**ELAV-like protein 3 (Elavl3) in Mus musculus**

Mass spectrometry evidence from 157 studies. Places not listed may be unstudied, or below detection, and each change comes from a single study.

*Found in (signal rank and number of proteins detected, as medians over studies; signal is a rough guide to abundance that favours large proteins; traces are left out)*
mini-oocytes | no. 160 of 6000 (1 study)
forebrain excitatory neurons | no. 250 of 4700 (1 study)
full-grown oocytes | no. 320 of 4200 (1 study)
inhibitory forebrain neurons | no. 310 of 3800 (1 study)
cortical neurons (Mus musculus with West Nile virus) | no. 470 of 4800 (1 study)
cortical neurons | no. 580 of 4900 (9 studies, middle half 540 to 680)
neuroblastoma tumor | no. 770 of 8200 (2 studies, 760 to 780)
primary neurons | no. 820 of 9200 (1 study)
neural progenitor cells | no. 750 of 4300 (2 studies, 600 to 890)
neocortex | no. 960 of 5100 (1 study)
cerebellum | no. 1000 of 5500 (9 studies, middle half 710 to 1100)
hippocampal CA pyramidal cell layer | no. 870 of 3800 (1 study)
hippocampal neurons | no. 1200 of 7300 (2 studies, 650 to 1800)
brainstem | no. 1000 of 5000 (2 studies, 970 to 1100)
cortico-hippocampal neurons | no. 950 of 4000 (1 study)
cortical cultures | no. 1000 of 4200 (1 study)
mixed forebrain culture | no. 910 of 3300 (1 study)
dentate gyrus granule cell layer | no. 980 of 3700 (1 study)
cortical cultures (Mus musculus with Human alphaherpesvirus 1) | no. 1000 of 4100 (1 study)
lung tumor | no. 1200 of 4400 (1 study)
neural retina | no. 1400 of 6200 (2 studies, 1200 to 1600)
neural stem cells | no. 1600 of 6200 (2 studies, 1400 to 1900)
frontal cortex | no. 1500 of 5400 (2 studies, 950 to 2100)
dorsal root ganglion | no. 2100 of 8800 (2 studies, 1900 to 2200)
midbrain | no. 1600 of 5100 (1 study)
Neuro-2a cells | no. 1900 of 6900 (3 studies, 1700 to 2300)
striatum | no. 1800 of 5700 (7 studies, 1500 to 2500)
astrocytes | no. 1900 of 6200 (1 study)
hippocampus | no. 1700 of 5000 (26 studies, middle half 1400 to 2200)
cortex | no. 1600 of 4200 (1 study)
brain | no. 1900 of 5900 (30 studies, middle half 1400 to 2600)
spinal cord | no. 1500 of 3400 (4 studies, 880 to 2300)
embryonic cerebral cortex | no. 2000 of 6200 (2 studies, 1500 to 2600)
olfactory bulb | no. 1600 of 3600 (3 studies, 1100 to 2200)
retina | no. 1800 of 4500 (9 studies, middle half 1300 to 2000)
hypothalamus | no. 2200 of 6300 (5 studies, 1600 to 2700)
dentate gyrus | no. 1800 of 3800 (2 studies, 1100 to 2500)
MIN6 cells | no. 2700 of 8300 (1 study)
cerebral cortex | no. 2200 of 5000 (13 studies, middle half 1500 to 2600)
embryo head | no. 2700 of 7400 (1 study)
NSC-34 cells | no. 2500 of 6300 (1 study)
cortical GFP-negative cells | no. 2200 of 4700 (1 study)
prefrontal cortex | no. 3000 of 6200 (3 studies, 2700 to 3500)
cultured hippocampal neurons | no. 2600 of 4400 (1 study)
thalamus | no. 3800 of 8800 (1 study)
forebrain | no. 3700 of 7600 (1 study)
lung | no. 4100 of 6600 (1 study)

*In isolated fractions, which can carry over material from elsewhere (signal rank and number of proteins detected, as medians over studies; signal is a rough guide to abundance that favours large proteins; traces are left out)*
brain, nucleus | no. 110 of 3100 (1 study)
brain, RNA-bound proteins (XRNAX) | no. 60 of 670 (1 study)
brain, pericentric heterochromatin | no. 150 of 2800 (1 study)
forebrain excitatory neurons, nucleus | no. 150 of 2100 (1 study)
neocortex, polysomes | no. 290 of 2000 (1 study)
frontal cortex, synaptosomes | no. 490 of 3000 (1 study)
cortical neuron soma, soma | no. 710 of 5800 (1 study)
cerebral cortex, cytosol | no. 1200 of 8200 (1 study)
retina, membranes | no. 1000 of 4200 (1 study)
hippocampus, cytosol | no. 1600 of 7800 (1 study)
cerebral cortex, synaptoneurosomes | no. 2100 of 8600 (1 study)
hippocampus, synaptosomes | no. 2200 of 8100 (1 study)
cerebral cortex, synaptosomes | no. 2400 of 8100 (1 study)

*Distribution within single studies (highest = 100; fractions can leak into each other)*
brain 100, kidney 23, liver 12
cerebellum 100, cerebral cortex 54, hippocampus 49
brain 100, liver 14, kidney 11
brain 100
dorsal spinal cord 100, dorsal root ganglion 68
fractions of neural stem cells: nucleus 100, cytosol 48, whole 35
cerebellum 100, olfactory bulb 73, tectum 54, striatum 48, down to septum 43

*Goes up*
postnatal day 5 vs day 2 — oocytes isolated from mouse ovaries — quantified only in P5 (n=6)
zygotene vs leptotene spermatocytes — sorted male germ cells from mouse testis — 2.3x (n=3)

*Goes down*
4 weeks vs 1 week of age — brain of C57BL/6J mice — 1.8x (n=9)
2i + LIF medium vs serum + LIF medium — 46C mouse embryonic stem cells — 3x (n=2)
postnatal day 15 vs day 10 — oocytes isolated from mouse ovaries — 2.8x (n=6)

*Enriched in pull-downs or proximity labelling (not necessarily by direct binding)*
UV cross-linked vs non-cross-linked, wild type — RNA-bound peptides from brain cells of 12-week-old wild-type and R6/2 Huntington's disease model mice — 790x (n=5)
UV cross-linked vs non-cross-linked, R6/2 model — RNA-bound peptides from brain cells of 12-week-old wild-type and R6/2 Huntington's disease model mice — 380x (n=5)
PSD95 turboID vs no turboID — streptavidin pull-downs of biotinylated proteins from mouse cortical neurons — quantified only in PSD95 turboID (n=2)
FUS pull-down vs control pull-down — affinity pull-downs from cultured mouse cells — 9.3x (n=4)
Advillin-Cre TurboID vs Cre-negative control, both given biotin water — streptavidin pull-downs from L3-L5 dorsal root ganglia of adult mice fed biotin water — 6.6x (n=8)
wild-type SFPQ pull-down vs empty vector — co-immunoprecipitations from mouse N2A cells expressing HA-tagged human SFPQ variants or empty vector — 4.8x (n=4)
altSFPQ pull-down vs empty vector — co-immunoprecipitations from mouse N2A cells expressing HA-tagged human SFPQ variants or empty vector — 4.2x (n=4)
NLS-truncated SFPQ pull-down vs empty vector — co-immunoprecipitations from mouse N2A cells expressing HA-tagged human SFPQ variants or empty vector — 4.7x (n=4)
wild-type SFPQ pull-down vs empty vector, both under oxidative stress — co-immunoprecipitations from mouse N2A cells expressing HA-tagged human SFPQ variants or empty vector — 5.5x (n=4); this study has 2 more such comparisons

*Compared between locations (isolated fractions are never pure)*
brain capillary fraction vs whole brain lysate — Mus musculus — 8.3x lower (n=4)
cerebellum vs frontal cortex — Mus musculus — 2.2x higher (n=8)
GFP-positive interneurons vs GFP-negative cells, both from sham mice — Mus musculus — 4.1x higher (n=6)
GFP-positive interneurons vs GFP-negative cells, both sham — Mus musculus — 3.6x higher (n=6)
kidney vs brain — Mus musculus — 4.5x lower (n=2)
kidney vs brain — Mus musculus — 9.2x lower (n=2)
liver vs brain — Mus musculus — 8.7x lower (n=2)
liver vs brain — Mus musculus — 7.5x lower (n=2)
nucleus vs whole cell input — mouse neural stem cells — 2.9x higher (n=4)
nucleus vs cytosol — mouse neural stem cells — 2x higher (n=4)